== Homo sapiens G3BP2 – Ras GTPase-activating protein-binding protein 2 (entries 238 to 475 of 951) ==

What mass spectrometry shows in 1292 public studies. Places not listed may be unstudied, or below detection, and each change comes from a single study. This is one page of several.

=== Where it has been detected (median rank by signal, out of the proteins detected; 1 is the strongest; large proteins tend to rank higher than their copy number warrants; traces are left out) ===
astrocytes (Homo sapiens with Severe acute respiratory syndrome coronavirus 2)	no. 1000 of 5600 (1 study)
mesangial cells	no. 1100 of 6800 (1 study)
iPSC-derived astrocytes	no. 1100 of 6800 (4 studies, 1100 to 1800)
HL-60 cells	no. 940 of 4800 (4 studies, 750 to 970)
CCRF-CEM cells	no. 830 of 3600 (1 study)
K562 cells	no. 1100 of 5900 (22 studies, middle half 890 to 1300)
kidney endothelial cells	no. 1300 of 8500 (1 study)
fibroblasts (Homo sapiens with Human betaherpesvirus 5)	no. 1100 of 6900 (1 study)
cervical squamous cell carcinoma cells	no. 1100 of 6300 (1 study)
HT-1080 cells	no. 980 of 5000 (5 studies, 740 to 1300)
head and neck squamous cell carcinoma tumor	no. 1300 of 9200 (1 study)
WPMY-1 cells	no. 770 of 3100 (1 study)
HMy2.C1R cells	no. 1200 of 7700 (1 study)
U937 cells	no. 1100 of 5800 (5 studies, 610 to 1700)
cancer-associated fibroblasts	no. 1100 of 6700 (2 studies, 1100 to 1200)
internal thoracic artery endothelial cells	no. 760 of 3000 (1 study)
IMR-32 cells	no. 780 of 3200 (1 study)
U-87 MG cells	no. 1200 of 7400 (3 studies, 630 to 1400)
UPMM3 cells	no. 800 of 3200 (1 study)
Huh7 cells (Homo sapiens with SARS coronavirus)	no. 1100 of 6500 (1 study)
iPSC-derived retinal pigment epithelium	no. 1200 of 7600 (1 study)
HSB-2 cells	no. 820 of 3300 (1 study)
activated CD4+ T cells	no. 830 of 3400 (1 study)
HEK293 cells	no. 1100 of 5900 (47 studies, middle half 750 to 1500)
A2780 cells	no. 1100 of 6100 (4 studies, 880 to 2500)
HEK293T cells (Homo sapiens with Severe acute respiratory syndrome coronavirus 2)	no. 1000 of 5200 (1 study)
liver sinusoidal endothelial cells	no. 1200 of 6800 (1 study)
HFFF2 cells (Homo sapiens with Human betaherpesvirus 5)	no. 1200 of 6800 (1 study)
BT-20 cells	no. 1100 of 6000 (2 studies, 810 to 1400)
lung endothelial cells	no. 1300 of 8500 (1 study)
NT2-D1 cells	no. 990 of 4800 (1 study)
valve interstitial cells	no. 1200 of 7600 (1 study)
HFFF-TERT fibroblasts (Homo sapiens with Vaccinia virus)	no. 1200 of 6900 (2 studies)
HGEK-16 gingival keratinocytes (Homo sapiens with Aggregatibacter aphrophilus with Aggregatibacter actinomycetemcomitans)	no. 830 of 3300 (1 study)
Panc-1 cells	no. 1100 of 5600 (8 studies, middle half 750 to 1300)
testis	no. 1100 of 5700 (1 study)
podocytes	no. 740 of 2700 (2 studies, 700 to 780)
MUTZ-3 cells	no. 930 of 4200 (1 study)
SK-N-BE(2) cells	no. 1200 of 6600 (2 studies, 1100 to 1200)
pancreatic neuroendocrine neoplasm	no. 1200 of 7000 (1 study)
BEAS-2B cells	no. 1000 of 5100 (2 studies, 1000 to 1100)
umbilical vein endothelial cells	no. 930 of 4100 (6 studies, 310 to 1600)
P12-ICHIKAWA cells	no. 840 of 3300 (1 study)
U251 cells	no. 1100 of 5400 (3 studies, 630 to 1400)
iPS cells	no. 840 of 3400 (5 studies, 390 to 880)
sensorimotor cortex	no. 830 of 3200 (1 study)
LNCaP cells	no. 1000 of 5000 (8 studies, middle half 880 to 1400)
KM12C cells	no. 1200 of 6800 (1 study)
THP-1 cells	no. 980 of 4400 (19 studies, middle half 730 to 1300)
A549 cells (Homo sapiens with Influenza A virus)	no. 1200 of 7100 (4 studies, 620 to 1800)
NCI-H292 cells	no. 1100 of 6000 (1 study)
WM-266-4 cells	no. 730 of 2500 (1 study)
SK-N-BE(2) cells (Homo sapiens with Human alphaherpesvirus 3)	no. 1100 of 5600 (1 study)
iPSC-derived cardioids	no. 990 of 4600 (1 study)
meibomian gland carcinoma cells	no. 900 of 3800 (1 study)
SU.86.86 cells	no. 1300 of 7900 (1 study)
induced neurons	no. 1100 of 5900 (5 studies, 410 to 1200)
HFFF-TERT fibroblasts	no. 1200 of 6900 (2 studies, 1200 to 1300)
SCC13 cells	no. 980 of 4400 (1 study)
cancer cell lines	no. 1200 of 6900 (2 studies, 1000 to 1500)
HUVEC-CS cells	no. 1100 of 5900 (1 study)
Flp-In T-REx 293 cells	no. 1400 of 8300 (1 study)
MDA-MB-231 cells	no. 960 of 4200 (39 studies, middle half 730 to 1300)
KM12SM cells	no. 1200 of 6700 (1 study)
SK-MEL-239 cells	no. 1000 of 4700 (1 study)
RPTEC/TERT1 cells	no. 870 of 3300 (2 studies, 780 to 950)
SKOV3-IP1 cells	no. 1200 of 6300 (1 study)
differentiated SH-SY5Y cells	no. 550 of 1300 (1 study)
aortic endothelial cells	no. 1200 of 6100 (2 studies, 1100 to 1300)
neuroblastoma cells	no. 780 of 2700 (2 studies, 590 to 970)
NCI-H1650 cells	no. 870 of 3300 (1 study)
SUM159PT cells	no. 1100 of 5600 (6 studies, 690 to 2800)
LOUCY cells	no. 910 of 3600 (1 study)
pericytes (Homo sapiens with Severe acute respiratory syndrome coronavirus 2)	no. 1200 of 6500 (1 study)
ALL-SIL cells	no. 890 of 3300 (1 study)
MDA-MB-415 cells	no. 980 of 4000 (1 study)
middle temporal gyrus	no. 880 of 3200 (1 study)
melanoma tumor	no. 810 of 2700 (1 study)
frontal lobe	no. 840 of 3000 (1 study)
HaCaT cells (Homo sapiens with Human alphaherpesvirus 1)	no. 1200 of 5800 (1 study)
endothelial colony forming cells	no. 1400 of 8300 (1 study)
cardiac organoids	no. 1100 of 5200 (2 studies, 1000 to 1300)
pancreatic β-like cell spheroids	no. 760 of 2400 (1 study)
bone marrow plasma cells	no. 1100 of 4900 (2 studies)
urothelial tumor cells	no. 960 of 3700 (1 study)
SK-OV-3 cells	no. 990 of 3900 (5 studies, 320 to 3100)
diffuse intrinsic pontine glioma cells	no. 810 of 2600 (1 study)
pericytes (Homo sapiens with Human immunodeficiency virus 1 with Severe acute respiratory syndrome coronavirus 2)	no. 1300 of 6500 (1 study)
A431 cells	no. 1200 of 6200 (4 studies, 680 to 1700)
glioblastoma stem cells	no. 860 of 2900 (2 studies, 680 to 1000)
VCaP cells	no. 1300 of 6300 (2 studies, 930 to 1600)
KM12L4a cells	no. 1200 of 5600 (1 study)
H4 neuroglioma cells	no. 940 of 3500 (1 study)
fibroblasts (Homo sapiens with human cytomegalovirus)	no. 1300 of 6600 (1 study)
neural stem cells	no. 1500 of 8400 (2 studies, 1400 to 1600)
SeAx cells	no. 940 of 3500 (1 study)
MRC-5 cells	no. 1100 of 4700 (2 studies, 890 to 1300)
liver endothelial cells	no. 1500 of 8400 (1 study)
KMS-34 cells	no. 1100 of 4700 (1 study)
blood outgrowth endothelial cells	no. 1500 of 8300 (1 study)
H1688 cells	no. 750 of 2200 (1 study)
mesenchymal stem cells	no. 1100 of 4800 (4 studies, 840 to 1500)
MM.1S cells	no. 1200 of 5600 (8 studies, middle half 720 to 1600)
DKFZ-BT66 cells	no. 1200 of 5700 (1 study)
92-1 cells	no. 880 of 2900 (1 study)
prefrontal cortex	no. 1500 of 8500 (1 study)
A375 cells	no. 1200 of 5900 (14 studies, middle half 990 to 1600)
A1847 cells	no. 1100 of 4400 (1 study)
HepG2 cells	no. 1300 of 6000 (20 studies, middle half 920 to 1500)
NCI-H2030 cells	no. 1200 of 5600 (2 studies, 920 to 1500)
NCI-H23 cells	no. 1200 of 5400 (2 studies, 680 to 1700)
tumor pericytes	no. 1200 of 5600 (1 study)
MRC-5 cells (Homo sapiens with Simian adenovirus Y25 with Severe acute respiratory syndrome coronavirus 2)	no. 1300 of 5900 (1 study)
CD4+ CAR-T cells	no. 1200 of 5100 (1 study)
fibroblasts (Homo sapiens with Murine respirovirus)	no. 1400 of 7300 (1 study)
KM12 cells	no. 1200 of 5500 (2 studies, 730 to 1700)
glioblastoma tumor	no. 940 of 3100 (1 study)
endothelial cells	no. 1100 of 4300 (1 study)
myoblasts (Homo sapiens with Zika virus)	no. 960 of 3300 (1 study)
osteosarcoma cells	no. 1400 of 7100 (1 study)
iPSC-derived neural cells	no. 1500 of 8300 (1 study)
Caco-2 cells (Homo sapiens with Severe acute respiratory syndrome coronavirus 2)	no. 1200 of 5100 (4 studies, 920 to 1500)
colorectal cancer organoids	no. 1300 of 6200 (3 studies, 1200 to 1500)
Calu-3 cells	no. 1500 of 7400 (2 studies, 1200 to 1700)
T2 cells	no. 1200 of 4700 (1 study)
H226 cells	no. 950 of 3100 (1 study)
MIA PaCa-2 cells	no. 1200 of 5100 (11 studies, middle half 1000 to 1700)
SUIT-2 cells	no. 820 of 2300 (2 studies, 540 to 1100)
SW1990 cells	no. 1400 of 7000 (1 study)
RERF-LC-KJ cells	no. 970 of 3300 (1 study)
PC-3 cells	no. 1300 of 5800 (10 studies, middle half 990 to 1400)
hTERT-BJ-5ta fibroblasts	no. 820 of 2300 (1 study)
SEM cells	no. 1500 of 8100 (1 study)
iPSC-derived neuronal cells	no. 1500 of 7600 (1 study)
K029A cells	no. 1400 of 6600 (1 study)
Flp-In 293 cells	no. 1500 of 7700 (1 study)
MO3.13 cells	no. 740 of 1800 (4 studies, 580 to 970)
acute myeloid leukemia cells	no. 1100 of 4300 (1 study)
dermal lymphatic endothelial cells	no. 1200 of 4600 (1 study)
MKL-1 cells (Homo sapiens with Merkel cell polyomavirus)	no. 1100 of 3900 (1 study)
JSQ-3 cells	no. 980 of 3300 (1 study)
H441 cells	no. 1500 of 7600 (3 studies, 1300 to 1800)
HFFF2 cells	no. 1400 of 6700 (1 study)
cardiac endothelial cells	no. 1600 of 8400 (1 study)
BeWo b30 cells	no. 1100 of 4000 (1 study)
leukemic stem/progenitor cells	no. 1500 of 7800 (1 study)
adipose-derived stem cells	no. 960 of 3100 (1 study)
2102Ep cells	no. 980 of 3200 (1 study)
DKFZ-BT40 cells	no. 1300 of 5600 (1 study)
femoral artery	no. 1100 of 3600 (1 study)
Caki-1 cells	no. 930 of 2800 (2 studies, 750 to 1100)
N/TERT-1 keratinocytes	no. 1500 of 6900 (1 study)
skin-derived mast cells	no. 1100 of 4100 (1 study)
premotor cortex	no. 1100 of 3700 (1 study)
cerebellum	no. 1100 of 3700 (4 studies, 880 to 2000)
SK-N-SH cells (Homo sapiens with Severe acute respiratory syndrome coronavirus 2)	no. 1200 of 4600 (1 study)
articular chondrocytes	no. 1500 of 7200 (1 study)
cerebral cortex	no. 1200 of 4600 (6 studies, 480 to 1700)
MCF10A cells	no. 1200 of 4500 (10 studies, middle half 970 to 1700)
synovial fibroblasts	no. 1100 of 4100 (2 studies, 810 to 1500)
H1792 cells	no. 960 of 2900 (1 study)
WI-38 cells	no. 900 of 2500 (1 study)
UPMD2 cells	no. 1000 of 3200 (1 study)
SUP-T1 cells	no. 930 of 2700 (2 studies, 830 to 1000)
iPSC-derived cardiomyocyte differentiation culture	no. 1200 of 4400 (1 study)
germinal vesicle oocytes	no. 1400 of 6000 (1 study)
HCCLM3 cells	no. 1400 of 5800 (1 study)
LN-18 cells	no. 850 of 2300 (1 study)
BT-549 cells	no. 1400 of 5900 (4 studies, 880 to 1900)
choroid plexus organoids	no. 1400 of 6300 (1 study)
giant cell tumor of bone cells	no. 1500 of 7000 (1 study)
TT cells	no. 1600 of 8100 (1 study)
bone marrow mesenchymal progenitor cells	no. 1100 of 3500 (1 study)
RH36 cells	no. 1200 of 4300 (1 study)
kidney organoids	no. 1100 of 3500 (1 study)
H292 cells	no. 750 of 1700 (1 study)
pericytes	no. 1500 of 6500 (1 study)
Caco-2 cells	no. 1200 of 4500 (7 studies, 680 to 2000)
teratoma	no. 1100 of 3400 (1 study)
metastatic pancreatic ductal adenocarcinoma tumor	no. 1500 of 7000 (1 study)
Merkel cell carcinoma xenograft tumor (Homo sapiens with Mus musculus)	no. 1900 of 11000 (1 study)
ABC-1 cells	no. 1100 of 3300 (1 study)
organotypic epidermis	no. 1500 of 6700 (1 study)
iPSC-derived podocytes	no. 1100 of 3400 (1 study)
aortic smooth muscle cells	no. 1300 of 5300 (1 study)
mammary xenograft tumor (Homo sapiens with Mus musculus)	no. 1700 of 8100 (1 study)
keratinocytes	no. 1200 of 4100 (6 studies, 700 to 2300)
Calu-3 cells (Homo sapiens with Severe acute respiratory syndrome coronavirus 2)	no. 1600 of 7400 (4 studies, 1200 to 1900)
HaCaT cells	no. 1100 of 3200 (8 studies, middle half 980 to 1200)
Huh7 cells (Homo sapiens with Severe acute respiratory syndrome coronavirus 2)	no. 1400 of 5900 (2 studies, 830 to 2000)
ARPE-19 cells	no. 1500 of 6600 (2 studies, 1200 to 1800)
microglia	no. 1600 of 7200 (1 study)
MDA-MB-436 cells	no. 760 of 1600 (1 study)
fibroblasts	no. 1400 of 5700 (6 studies, 660 to 2800)
SNU-C5 cells (Homo sapiens with Escherichia coli)	no. 1800 of 9100 (1 study)
LNCaP-abl cells	no. 820 of 1900 (1 study)
HSMM-C3 cells	no. 1200 of 4100 (1 study)
LS1034 cells	no. 1700 of 7900 (1 study)
NCI-H1568 cells	no. 1600 of 7200 (1 study)
MDA-MB-468 cells	no. 1400 of 5600 (5 studies, 810 to 2700)
C-33 A cells	no. 710 of 1400 (1 study)
THP-1 macrophages	no. 1200 of 4000 (10 studies, middle half 1000 to 1500)
alveolar type 2 epithelial cells	no. 970 of 2600 (1 study)
breast cell lines	no. 930 of 2300 (1 study)
CD34+ hematopoietic stem/progenitor cells	no. 1600 of 7000 (1 study)
SUIT-2.028 cells	no. 800 of 1700 (1 study)
dermal fibroblasts	no. 1400 of 5300 (10 studies, middle half 1200 to 1700)
urothelial tumoroids	no. 1200 of 3800 (1 study)
stem cell-derived cardiomyocyte aggregates	no. 1200 of 4000 (1 study)
LGG275 astrocytoma cells	no. 1400 of 5300 (1 study)
mobilized peripheral blood CD34+ cells	no. 1800 of 8300 (1 study)
RPMI-8226 cells	no. 1500 of 6200 (2 studies, 780 to 2300)
LM2 cells	no. 1700 of 7400 (1 study)
ovarian clear cell carcinoma cells	no. 1500 of 6100 (1 study)
lymphoblastoid cells	no. 1200 of 3600 (2 studies, 1000 to 1300)
myoblasts	no. 1000 of 2700 (2 studies, 950 to 1100)
mature monocyte-derived dendritic cells	no. 1200 of 3800 (1 study)
induced regulatory T cells	no. 1200 of 3500 (1 study)
Ishikawa cells	no. 1400 of 5400 (2 studies, 1400 to 1500)
pancreatic duct-like organoids	no. 1400 of 5200 (2 studies)
SNU-C5 cells	no. 1800 of 8000 (1 study)
MelJuSo cells	no. 1400 of 5000 (2 studies, 1100 to 1700)
brain microvascular endothelial cells	no. 1400 of 4900 (5 studies, 580 to 1800)
limbal epithelial stem cells	no. 1300 of 4100 (1 study)
breast tumor	no. 1300 of 4600 (5 studies, 670 to 3200)
U2OS cells	no. 1400 of 4800 (20 studies, middle half 1300 to 1900)
right atrium	no. 1400 of 5200 (2 studies, 1300 to 1600)
trophoblast stem cells	no. 1400 of 5200 (2 studies, 760 to 2100)
Patu-T cells	no. 1000 of 2800 (1 study)
HPAF-II cells	no. 1000 of 2700 (3 studies, 1000 to 1800)
Tig120 fibroblasts	no. 1200 of 3500 (1 study)
monocyte-derived mature dendritic cells (Homo sapiens with Human alphaherpesvirus 2)	no. 1200 of 3900 (1 study)
monocyte-derived mature dendritic cells	no. 1200 of 3900 (1 study)
A549 cells (Homo sapiens with Severe acute respiratory syndrome coronavirus 2)	no. 1300 of 4100 (4 studies, 640 to 1600)
LPS141 cells	no. 1600 of 6600 (1 study)
A549-hACE2 cells (Homo sapiens with Severe acute respiratory syndrome coronavirus 2)	no. 1600 of 6700 (1 study)
AsPC-1 cells	no. 1300 of 4000 (3 studies, 1100 to 1400)
A673 cells	no. 1500 of 5900 (2 studies, 870 to 2200)